Title: Formaldehyde-crosslinked polyA+ RNA interactome capture in Drosophila S2 cells (rows 1–207 of 414)

Drosophila S2 cells were fixed with 0.1% formaldehyde, which links RNA to proteins and also links proteins to one another, before polyA+ RNA was captured on oligo-dT beads and the co-purified proteins were identified by mass spectrometry. Unfixed cells processed in parallel served as the background control. Unlike UV crosslinking, this approach also retains proteins that sit in RNA-protein complexes without touching the RNA directly.

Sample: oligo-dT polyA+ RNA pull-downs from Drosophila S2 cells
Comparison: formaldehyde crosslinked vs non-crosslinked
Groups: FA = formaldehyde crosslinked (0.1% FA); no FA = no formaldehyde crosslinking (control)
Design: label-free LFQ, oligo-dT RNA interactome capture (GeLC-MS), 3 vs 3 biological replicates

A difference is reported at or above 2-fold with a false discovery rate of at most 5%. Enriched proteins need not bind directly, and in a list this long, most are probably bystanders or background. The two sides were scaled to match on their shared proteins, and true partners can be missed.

Of 1377 proteins tested, 414 were enriched.

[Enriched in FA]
{"Gene name": "Rrp1", "Description": "Recombination repair protein 1", "Fold": "130-fold", "Consistent replicates": "3/3"}
{"Gene name": "TAF1B", "Description": "TATA box-binding protein-associated factor RNA polymerase I subunit B", "Fold": "54-fold", "Consistent replicates": "3/3"}
{"Gene name": "snama", "Description": "Something that sticks like glue, isoform A", "Fold": "53-fold", "Consistent replicates": "3/3"}
{"Gene name": "eIF1A", "Description": "Eukaryotic translation initiation factor 4C", "Fold": "49-fold", "Consistent replicates": "3/3"}
{"Gene name": "Dmel\\CG4884", "Description": "MIP05919p", "Fold": "47-fold", "Consistent replicates": "3/3"}
{"Gene name": "CG31367", "Description": "Uncharacterized protein, isoform C", "Fold": "33-fold", "Consistent replicates": "3/3"}
{"Gene name": "ValRS", "Description": "Valine--tRNA ligase", "Fold": "31-fold", "Consistent replicates": "3/3"}
{"Gene name": "Cbp80", "Description": "Nuclear cap-binding protein subunit 1", "Fold": "28-fold", "Consistent replicates": "3/3"}
{"Gene name": "scu", "Description": "3-hydroxyacyl-CoA dehydrogenase type-2", "Fold": "28-fold", "Consistent replicates": "3/3"}
{"Gene name": "Polr1B", "Description": "DNA-directed RNA polymerase I subunit RPA2", "Fold": "27-fold", "Consistent replicates": "3/3"}
{"Gene name": "Cyfip", "Description": "Cytoplasmic FMR1-interacting protein", "Fold": "27-fold", "Consistent replicates": "3/3"}
{"Gene name": "Bin1", "Description": "Histone deacetylase complex subunit SAP18", "Fold": "27-fold", "Consistent replicates": "3/3"}
{"Gene name": "Mrm2", "Description": "rRNA methyltransferase 2, mitochondrial", "Fold": "25-fold", "Consistent replicates": "3/3"}
{"Gene name": "Cbp20", "Description": "Nuclear cap-binding protein subunit 2", "Fold": "25-fold", "Consistent replicates": "3/3"}
{"Gene name": "aPKC", "Description": "Atypical protein kinase C", "Fold": "25-fold", "Consistent replicates": "3/3"}
{"Gene name": "mRpL40", "Description": "Large ribosomal subunit protein mL40", "Fold": "25-fold", "Consistent replicates": "3/3"}
{"Gene name": "Sf3b1", "Description": "Splicing factor 3B subunit 1", "Fold": "24-fold", "Consistent replicates": "3/3"}
{"Gene name": "Dmel\\CG5116", "Description": "FI04601p", "Fold": "24-fold", "Consistent replicates": "3/3"}
{"Gene name": "mRpS2", "Description": "Small ribosomal subunit protein uS2m", "Fold": "22-fold", "Consistent replicates": "3/3"}
{"Gene name": "Upf3", "Description": "FI21285p1", "Fold": "22-fold", "Consistent replicates": "3/3"}
{"Gene name": "cactin", "Description": "Splicing factor Cactin", "Fold": "22-fold", "Consistent replicates": "3/3"}
{"Gene name": "Noc3", "Description": "Nucleolar complex protein 3", "Fold": "22-fold", "Consistent replicates": "3/3"}
{"Gene name": "trsn", "Description": "Translin", "Fold": "21-fold", "Consistent replicates": "3/3"}
{"Gene name": "EG:63B12.11", "Description": "GEO02601p1", "Fold": "21-fold", "Consistent replicates": "3/3"}
{"Gene name": "CG9776", "Description": "Zinc finger matrin-type protein CG9776", "Fold": "21-fold", "Consistent replicates": "3/3"}
{"Gene name": "Srrm234", "Description": "Serine-arginine repetitive matrix 2/3/4, isoform F", "Fold": "21-fold", "Consistent replicates": "3/3"}
{"Gene name": "mRpL20", "Description": "Large ribosomal subunit protein bL20m", "Fold": "20-fold", "Consistent replicates": "3/3"}
{"Gene name": "salsa", "Description": "RNA helicase aquarius", "Fold": "20-fold", "Consistent replicates": "3/3"}
{"Gene name": "Rhau", "Description": "RNA helicase", "Fold": "20-fold", "Consistent replicates": "3/3"}
{"Gene name": "Noc1", "Description": "Nucleolar complex protein 1", "Fold": "20-fold", "Consistent replicates": "3/3"}
{"Gene name": "Dmel\\CG3735", "Description": "Uncharacterized protein, isoform A", "Fold": "19-fold", "Consistent replicates": "3/3"}
{"Gene name": "mEFG1", "Description": "Elongation factor G, mitochondrial", "Fold": "19-fold", "Consistent replicates": "3/3"}
{"Gene name": "Karybeta3", "Description": "FI07923p", "Fold": "19-fold", "Consistent replicates": "3/3"}
{"Gene name": "Prp5", "Description": "Probable ATP-dependent RNA helicase DDX46", "Fold": "17-fold", "Consistent replicates": "3/3"}
{"Gene name": "Pus7", "Description": "Pseudouridylate synthase 7 homolog", "Fold": "17-fold", "Consistent replicates": "3/3"}
{"Gene name": "Ran", "Description": "GTP-binding nuclear protein Ran", "Fold": "17-fold", "Consistent replicates": "3/3"}
{"Gene name": "Brr2", "Description": "U5 small nuclear ribonucleoprotein 200 kDa helicase", "Fold": "16-fold", "Consistent replicates": "3/3"}
{"Gene name": "Mtr4", "Description": "RNA helicase", "Fold": "16-fold", "Consistent replicates": "3/3"}
{"Gene name": "ldbr", "Description": "Lariat debranching enzyme", "Fold": "16-fold", "Consistent replicates": "3/3"}
{"Gene name": "Dmel\\CG1703", "Description": "ATP-binding cassette sub-family F member 1", "Fold": "16-fold", "Consistent replicates": "3/3"}
{"Gene name": "mRpL27", "Description": "Large ribosomal subunit protein bL27m", "Fold": "15-fold", "Consistent replicates": "3/3"}
{"Gene name": "g", "Description": "AP-3 complex subunit delta", "Fold": "15-fold", "Consistent replicates": "3/3"}
{"Gene name": "Khc", "Description": "Kinesin heavy chain", "Fold": "14-fold", "Consistent replicates": "3/3"}
{"Gene name": "lic", "Description": "mitogen-activated protein kinase kinase", "Fold": "14-fold", "Consistent replicates": "3/3"}
{"Gene name": "Pitslre", "Description": "Serine/threonine-protein kinase PITSLRE", "Fold": "14-fold", "Consistent replicates": "3/3"}
{"Gene name": "CG5645", "Description": "Protein KRI1 homolog", "Fold": "14-fold", "Consistent replicates": "3/3"}
{"Gene name": "RtcB", "Description": "RNA-splicing ligase RtcB homolog", "Fold": "14-fold", "Consistent replicates": "3/3"}
{"Gene name": "SMC2", "Description": "Structural maintenance of chromosomes protein", "Fold": "13-fold", "Consistent replicates": "3/3"}
{"Gene name": "Dmel\\CG12099", "Description": "E3 ubiquitin-protein ligase RNF10", "Fold": "13-fold", "Consistent replicates": "3/3"}
{"Gene name": "TFAM", "Description": "LD40493p", "Fold": "13-fold", "Consistent replicates": "3/3"}
{"Gene name": "mAcon1", "Description": "Aconitate hydratase, mitochondrial", "Fold": "12-fold", "Consistent replicates": "3/3"}
{"Gene name": "CDC40", "Description": "Pre-mRNA-processing factor 17", "Fold": "12-fold", "Consistent replicates": "3/3"}
{"Gene name": "aub", "Description": "Protein aubergine", "Fold": "12-fold", "Consistent replicates": "3/3"}
{"Gene name": "Cdk12", "Description": "Cyclin-dependent kinase 12", "Fold": "12-fold", "Consistent replicates": "3/3"}
{"Gene name": "Cap-D2", "Description": "Condensin complex subunit 1", "Fold": "12-fold", "Consistent replicates": "3/3"}
{"Gene name": "mRpL12", "Description": "GM03767p", "Fold": "12-fold", "Consistent replicates": "3/3"}
{"Gene name": "Tao", "Description": "Serine/threonine-protein kinase Tao", "Fold": "12-fold", "Consistent replicates": "3/3"}
{"Gene name": "Dmel\\CG4887", "Description": "FI21118p1", "Fold": "11-fold", "Consistent replicates": "3/3"}
{"Gene name": "anon-WO0172774.58", "Description": "LD47970p", "Fold": "11-fold", "Consistent replicates": "3/3"}
{"Gene name": "Nop60B", "Description": "H/ACA ribonucleoprotein complex subunit 4", "Fold": "11-fold", "Consistent replicates": "3/3"}
{"Gene name": "pea", "Description": "ATP-dependent RNA helicase DHX8", "Fold": "11-fold", "Consistent replicates": "3/3"}
{"Gene name": "Acadvl", "Description": "Very long-chain specific acyl-CoA dehydrogenase, mitochondrial", "Fold": "11-fold", "Consistent replicates": "3/3"}
{"Gene name": "Xe7", "Description": "Xe7, isoform D", "Fold": "11-fold", "Consistent replicates": "3/3"}
{"Gene name": "Tctp", "Description": "Translationally-controlled tumor protein homolog", "Fold": "11-fold", "Consistent replicates": "3/3"}
{"Gene name": "Dmel\\CG3335", "Description": "RRM domain-containing protein", "Fold": "11-fold", "Consistent replicates": "3/3"}
{"Gene name": "waw", "Description": "Translation factor waclaw, mitochondrial", "Fold": "11-fold", "Consistent replicates": "3/3"}
{"Gene name": "CG9890", "Description": "Zinc finger protein 277", "Fold": "11-fold", "Consistent replicates": "3/3"}
{"Gene name": "piwi", "Description": "Protein piwi", "Fold": "11-fold", "Consistent replicates": "3/3"}
{"Gene name": "Arts", "Description": "Artemis, isoform A", "Fold": "11-fold", "Consistent replicates": "3/3"}
{"Gene name": "Mat89Ba", "Description": "Nucleolar protein 6", "Fold": "11-fold", "Consistent replicates": "3/3"}
{"Gene name": "MetRS", "Description": "Methionine--tRNA ligase, cytoplasmic", "Fold": "10-fold", "Consistent replicates": "3/3"}
{"Gene name": "Prp16", "Description": "RNA helicase", "Fold": "10-fold", "Consistent replicates": "3/3"}
{"Gene name": "Suv3", "Description": "ATP-dependent RNA helicase SUV3 homolog, mitochondrial", "Fold": "10-fold", "Consistent replicates": "3/3"}
{"Gene name": "l(1)G0020", "Description": "RNA cytidine acetyltransferase", "Fold": "10-fold", "Consistent replicates": "3/3"}
{"Gene name": "pod1", "Description": "Coronin", "Fold": "10-fold", "Consistent replicates": "3/3"}
{"Gene name": "RpI1", "Description": "DNA-directed RNA polymerase I subunit RPA1", "Fold": "10-fold", "Consistent replicates": "3/3"}
{"Gene name": "CG12259", "Description": "Protein FAM50 homolog", "Fold": "10-fold", "Consistent replicates": "3/3"}
{"Gene name": "AP-2mu", "Description": "Adaptor protein complex 2, mu subunit, isoform A", "Fold": "10-fold", "Consistent replicates": "3/3"}
{"Gene name": "AP-2alpha", "Description": "AP-2 complex subunit alpha", "Fold": "9.7-fold", "Consistent replicates": "3/3"}
{"Gene name": "msk", "Description": "D-Importin 7/RanBP7", "Fold": "9.6-fold", "Consistent replicates": "3/3"}
{"Gene name": "emb", "Description": "Exportin-1", "Fold": "9.6-fold", "Consistent replicates": "3/3"}
{"Gene name": "MAP1A", "Description": "Methionine aminopeptidase 1", "Fold": "9.6-fold", "Consistent replicates": "3/3"}
{"Gene name": "mRpL11", "Description": "Large ribosomal subunit protein uL11m", "Fold": "9.6-fold", "Consistent replicates": "3/3"}
{"Gene name": "Klp61F", "Description": "Kinesin-like protein Klp61F", "Fold": "9.5-fold", "Consistent replicates": "3/3"}
{"Gene name": "Dmel\\CG13097", "Description": "U3 small nucleolar ribonucleoprotein protein MPP10", "Fold": "9.5-fold", "Consistent replicates": "3/3"}
{"Gene name": "eIF3m", "Description": "Eukaryotic translation initiation factor 3 subunit M", "Fold": "9.5-fold", "Consistent replicates": "3/3"}
{"Gene name": "Mterf4", "Description": "RE18748p", "Fold": "9.3-fold", "Consistent replicates": "3/3"}
{"Gene name": "sle", "Description": "Protein slender lobes", "Fold": "9.3-fold", "Consistent replicates": "3/3"}
{"Gene name": "AspRS", "Description": "Aspartate--tRNA ligase, cytoplasmic", "Fold": "9.3-fold", "Consistent replicates": "3/3"}
{"Gene name": "Past1", "Description": "Achaete scute target 1, isoform B", "Fold": "9.3-fold", "Consistent replicates": "3/3"}
{"Gene name": "RIOK1", "Description": "Serine/threonine-protein kinase RIO1", "Fold": "9.3-fold", "Consistent replicates": "3/3"}
{"Gene name": "eIF3f1", "Description": "Eukaryotic translation initiation factor 3 subunit F-1", "Fold": "9.2-fold", "Consistent replicates": "3/3"}
{"Gene name": "Ns3", "Description": "Large subunit GTPase 1 homolog", "Fold": "9.2-fold", "Consistent replicates": "3/3"}
{"Gene name": "mago", "Description": "Protein mago nashi", "Fold": "9.1-fold", "Consistent replicates": "3/3"}
{"Gene name": "Srp54", "Description": "LD29830p", "Fold": "9-fold", "Consistent replicates": "3/3"}
{"Gene name": "Mdh2", "Description": "Malate dehydrogenase, mitochondrial", "Fold": "9-fold", "Consistent replicates": "3/3"}
{"Gene name": "Dmel\\CG9281", "Description": "ATP-binding cassette sub-family F member 2", "Fold": "8.9-fold", "Consistent replicates": "3/3"}
{"Gene name": "SH3PX1", "Description": "Sorting nexin", "Fold": "8.8-fold", "Consistent replicates": "3/3"}
{"Gene name": "wcd", "Description": "U3 small nucleolar RNA-associated protein 18 homolog", "Fold": "8.7-fold", "Consistent replicates": "3/3"}
{"Gene name": "Graf", "Description": "Rho GTPase-activating protein Graf", "Fold": "8.6-fold", "Consistent replicates": "3/3"}
{"Gene name": "abs", "Description": "ATP-dependent RNA helicase abstrakt", "Fold": "8.6-fold", "Consistent replicates": "3/3"}
{"Gene name": "scny", "Description": "Ubiquitin carboxyl-terminal hydrolase 36", "Fold": "8.4-fold", "Consistent replicates": "3/3"}
{"Gene name": "Snup", "Description": "Snurportin-1", "Fold": "8.3-fold", "Consistent replicates": "3/3"}
{"Gene name": "Ythdc1", "Description": "YTH domain-containing protein 1", "Fold": "8.2-fold", "Consistent replicates": "3/3"}
{"Gene name": "Ddx1", "Description": "ATP-dependent RNA helicase Ddx1", "Fold": "8.1-fold", "Consistent replicates": "3/3"}
{"Gene name": "bol", "Description": "Protein boule", "Fold": "8.1-fold", "Consistent replicates": "3/3"}
{"Gene name": "SF1", "Description": "Branchpoint-bridging protein", "Fold": "8.1-fold", "Consistent replicates": "3/3"}
{"Gene name": "eEF5", "Description": "Eukaryotic translation initiation factor 5A", "Fold": "8-fold", "Consistent replicates": "3/3"}
{"Gene name": "Rs1", "Description": "RNA helicase", "Fold": "7.8-fold", "Consistent replicates": "3/3"}
{"Gene name": "Etfb", "Description": "Electron transfer flavoprotein subunit beta", "Fold": "7.8-fold", "Consistent replicates": "3/3"}
{"Gene name": "Dmel\\CG2186", "Description": "Uncharacterized protein, isoform A", "Fold": "7.8-fold", "Consistent replicates": "3/3"}
{"Gene name": "anon-WO0118547.91", "Description": "SD04973p", "Fold": "7.8-fold", "Consistent replicates": "3/3"}
{"Gene name": "dre4", "Description": "FACT complex subunit spt16", "Fold": "7.7-fold", "Consistent replicates": "3/3"}
{"Gene name": "CG5033", "Description": "Ribosome biogenesis protein BOP1 homolog", "Fold": "7.6-fold", "Consistent replicates": "3/3"}
{"Gene name": "AP-1-2beta", "Description": "AP complex subunit beta", "Fold": "7.6-fold", "Consistent replicates": "3/3"}

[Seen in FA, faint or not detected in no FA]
{"Symbol": "Dmel\\CG4198", "Protein": "Uncharacterized protein, isoform B", "Replicates detected": "3/3"}
{"Symbol": "Dmel\\CG4896", "Protein": "Uncharacterized protein, isoform K", "Replicates detected": "3/3"}
{"Symbol": "Cand1", "Protein": "Cullin-associated NEDD8-dissociated protein 1", "Replicates detected": "3/3"}
{"Symbol": "csul", "Protein": "Protein arginine N-methyltransferase 5", "Replicates detected": "3/3"}
{"Symbol": "CG9004", "Protein": "Nucleolar MIF4G domain-containing protein 1 homolog", "Replicates detected": "3/3"}
{"Symbol": "l(2)gl", "Protein": "Lethal(2) giant larvae protein", "Replicates detected": "3/3"}
{"Symbol": "e(r)", "Protein": "Protein enhancer of rudimentary", "Replicates detected": "3/3"}
{"Symbol": "dock", "Protein": "SH2/SH3 adapter protein dreadlocks", "Replicates detected": "3/3"}
{"Symbol": "Dmel\\CG16903", "Protein": "LD24704p", "Replicates detected": "3/3"}
{"Symbol": "Glys", "Protein": "Glycogen [starch] synthase", "Replicates detected": "3/3"}
{"Symbol": "dod", "Protein": "Putative peptidyl-prolyl cis-trans isomerase dodo", "Replicates detected": "3/3"}
{"Symbol": "Dmel\\CG8060", "Protein": "BTB domain-containing protein", "Replicates detected": "3/3"}
{"Symbol": "Afg3l2", "Protein": "AFG3 like matrix AAA peptidase subunit 2, isoform A", "Replicates detected": "3/3"}
{"Symbol": "hppy", "Protein": "Mitogen-activated protein kinase kinase kinase kinase", "Replicates detected": "3/3"}
{"Symbol": "PolG1", "Protein": "DNA polymerase subunit gamma-1, mitochondrial", "Replicates detected": "3/3"}
{"Symbol": "hay", "Protein": "General transcription and DNA repair factor IIH helicase/translocase subunit XPB", "Replicates detected": "3/3"}
{"Symbol": "Cap", "Protein": "", "Replicates detected": "3/3"}
{"Symbol": "Scot", "Protein": "Succinyl-CoA:3-ketoacid-coenzyme A transferase, mitochondrial", "Replicates detected": "3/3"}
{"Symbol": "Dmel\\CG8478", "Protein": "LD23630p", "Replicates detected": "3/3"}
{"Symbol": "EG:100G10.1", "Protein": "EG:100G10.1 protein", "Replicates detected": "3/3"}
{"Symbol": "Klp3A", "Protein": "EG:BACR25B3.9 protein", "Replicates detected": "3/3"}
{"Symbol": "Dmel\\CG1575", "Protein": "LD45266p", "Replicates detected": "3/3"}
{"Symbol": "Mettl1", "Protein": "tRNA (guanine-N(7)-)-methyltransferase", "Replicates detected": "3/3"}
{"Symbol": "l(2)k14505", "Protein": "Lethal (2) k14505, isoform A", "Replicates detected": "3/3"}
{"Symbol": "Srlp", "Protein": "LP03547p", "Replicates detected": "3/3"}
{"Symbol": "Ak3", "Protein": "GTP:AMP phosphotransferase, mitochondrial", "Replicates detected": "3/3"}
{"Symbol": "Mkrn1", "Protein": "RING-type E3 ubiquitin transferase", "Replicates detected": "3/3"}
{"Symbol": "CG14230", "Protein": "Probable RNA-binding protein CG14230", "Replicates detected": "3/3"}
{"Symbol": "l(3)72Dn", "Protein": "FI05332p", "Replicates detected": "3/3"}
{"Symbol": "mtTFB2", "Protein": "Dimethyladenosine transferase 2, mitochondrial", "Replicates detected": "3/3"}
{"Symbol": "mib2", "Protein": "RING-type E3 ubiquitin transferase", "Replicates detected": "3/3"}
{"Symbol": "Dmel\\CG5877", "Protein": "Uncharacterized protein, isoform A", "Replicates detected": "3/3"}
{"Symbol": "Dis3", "Protein": "Exosome complex exonuclease RRP44", "Replicates detected": "3/3"}
{"Symbol": "GluRS-m", "Protein": "Nondiscriminating glutamyl-tRNA synthetase EARS2, mitochondrial", "Replicates detected": "3/3"}
{"Symbol": "mRpL48", "Protein": "Mitochondrial ribosomal protein L48, isoform A", "Replicates detected": "3/3"}
{"Symbol": "mRpL46", "Protein": "Large ribosomal subunit protein mL46", "Replicates detected": "3/3"}
{"Symbol": "sowah", "Protein": "Sosondowah, isoform G", "Replicates detected": "3/3"}
{"Symbol": "AP-1mu", "Protein": "Adaptor protein complex 1, mu subunit", "Replicates detected": "3/3"}
{"Symbol": "Ccm3", "Protein": "Cerebral cavernous malformation 3", "Replicates detected": "3/3"}
{"Symbol": "tst", "Protein": "LD23303p", "Replicates detected": "3/3"}
{"Symbol": "Mppa", "Protein": "Mitochondrial-processing peptidase subunit alpha", "Replicates detected": "3/3"}
{"Symbol": "BcDNA:GH03108", "Protein": "DnaJ homolog subfamily C member 21", "Replicates detected": "3/3"}
{"Symbol": "Dak1", "Protein": "UMP-CMP kinase", "Replicates detected": "3/3"}
{"Symbol": "SD09067p", "Protein": "DUF2428 domain-containing protein", "Replicates detected": "3/3"}
{"Symbol": "lig3", "Protein": "DNA ligase", "Replicates detected": "3/3"}
{"Symbol": "pont", "Protein": "RuvB-like helicase 1", "Replicates detected": "3/3"}
{"Symbol": "PNKP", "Protein": "FI07206p", "Replicates detected": "3/3"}
{"Symbol": "Rfc37", "Protein": "Replication factor C subunit 2", "Replicates detected": "3/3"}
{"Symbol": "SNF4Agamma", "Protein": "LD30628p", "Replicates detected": "3/3"}
{"Symbol": "Fanci", "Protein": "Fanconi anemia group I protein homolog", "Replicates detected": "3/3"}
{"Symbol": "Cdc14", "Protein": "Cell division cycle 14, isoform E", "Replicates detected": "3/3"}
{"Symbol": "Dmel\\CG4853", "Protein": "FI05912p", "Replicates detected": "3/3"}
{"Symbol": "Dmel\\CG4036", "Protein": "Uncharacterized protein, isoform A", "Replicates detected": "3/3"}
{"Symbol": "Dmel\\CG1965", "Protein": "LD29489p", "Replicates detected": "3/3"}
{"Symbol": "l(2)k09848", "Protein": "LD47540p", "Replicates detected": "3/3"}
{"Symbol": "Acf", "Protein": "ATP-dependent chromatin assembly factor large subunit", "Replicates detected": "3/3"}
{"Symbol": "CG8833", "Protein": "G patch domain-containing protein 1 homolog", "Replicates detected": "3/3"}
{"Symbol": "Rlip", "Protein": "RalA-binding protein 1", "Replicates detected": "3/3"}
{"Symbol": "Dmel\\CG12325", "Protein": "LD10780p", "Replicates detected": "3/3"}
{"Symbol": "Prp19", "Protein": "Pre-mRNA-processing factor 19", "Replicates detected": "3/3"}
{"Symbol": "dos", "Protein": "Protein daughter of sevenless", "Replicates detected": "3/3"}
{"Symbol": "Fip1", "Protein": "Factor interacting with poly(A) polymerase 1", "Replicates detected": "3/3"}
{"Symbol": "pic", "Protein": "DNA damage-binding protein 1", "Replicates detected": "3/3"}
{"Symbol": "Prp39", "Protein": "Pre-mRNA-processing factor 39", "Replicates detected": "3/3"}
{"Symbol": "Ten-m", "Protein": "Teneurin-m", "Replicates detected": "3/3"}
{"Symbol": "Hip1", "Protein": "Huntingtin interacting protein 1", "Replicates detected": "3/3"}
{"Symbol": "Dpit47", "Protein": "DNA polymerase interacting tetratricopeptide repeat-containing, protein of 47 kDa", "Replicates detected": "3/3"}
{"Symbol": "TAF1C-like", "Protein": "LD41005p", "Replicates detected": "3/3"}
{"Symbol": "SmF", "Protein": "Small nuclear ribonucleoprotein F", "Replicates detected": "3/3"}
{"Symbol": "raptor", "Protein": "Raptor, isoform B", "Replicates detected": "3/3"}
{"Symbol": "CG18490", "Protein": "FI22313p1", "Replicates detected": "3/3"}
{"Symbol": "Mtmr6", "Protein": "phosphatidylinositol-3,5-bisphosphate 3-phosphatase", "Replicates detected": "3/3"}
{"Symbol": "Set8", "Protein": "Histone-lysine N-methyltransferase Set8", "Replicates detected": "3/3"}
{"Symbol": "mbt", "Protein": "Serine/threonine-protein kinase PAK mbt", "Replicates detected": "3/3"}
{"Symbol": "SdhA", "Protein": "Succinate dehydrogenase [ubiquinone] flavoprotein subunit, mitochondrial", "Replicates detected": "3/3"}
{"Symbol": "CG5181", "Protein": "SOSS complex subunit B homolog", "Replicates detected": "3/3"}
{"Symbol": "Spase25", "Protein": "Signal peptidase complex subunit 2", "Replicates detected": "3/3"}
{"Symbol": "kat80", "Protein": "Katanin p80 WD40 repeat-containing subunit B1", "Replicates detected": "3/3"}
{"Symbol": "Plap", "Protein": "Phospholipase A2 activator protein, isoform A", "Replicates detected": "3/3"}
{"Symbol": "Nph", "Protein": "GEO09167p1", "Replicates detected": "3/3"}
{"Symbol": "Ranbp16", "Protein": "Ran-binding protein 16", "Replicates detected": "3/3"}
{"Symbol": "anon-WO0118547.376", "Protein": "BUD13 homolog", "Replicates detected": "3/3"}
{"Symbol": "rad50", "Protein": "DNA repair protein RAD50", "Replicates detected": "3/3"}
{"Symbol": "RabGGTa", "Protein": "Geranylgeranyl transferase type-2 subunit alpha", "Replicates detected": "3/3"}
{"Symbol": "Glos/Gem4b", "Protein": "Gem-associated protein 4a", "Replicates detected": "3/3"}
{"Symbol": "Sgt1", "Protein": "CG9617 protein", "Replicates detected": "3/3"}
{"Symbol": "SCAR", "Protein": "Wiskott-Aldrich syndrome protein family member", "Replicates detected": "3/3"}
{"Symbol": "Prp38", "Protein": "Pre-mRNA-splicing factor 38", "Replicates detected": "3/3"}
{"Symbol": "Dmel\\CG4338", "Protein": "Probable ribosome biogenesis protein CG4338", "Replicates detected": "3/3"}
{"Symbol": "sqh", "Protein": "Myosin regulatory light chain sqh", "Replicates detected": "3/3"}
{"Symbol": "Dhrs4", "Protein": "Dehydrogenase/reductase 4", "Replicates detected": "3/3"}
{"Symbol": "Dmel\\CG3862", "Protein": "RCC1-like domain-containing protein", "Replicates detected": "3/3"}

Besides classical RNA-processing factors such as the cap-binding complex (Cbp80 and Cbp20), Sf3b1, Upf3 and cactin, the enriched set includes RNA polymerase I transcription machinery (TAF1B, Polr1B) and several mitochondrial ribosomal proteins, consistent with formaldehyde capturing whole complexes rather than only direct binders. Some enriched proteins, such as aPKC or cofilin, have no known RNA-binding role and may be indirect or crosslinked passengers.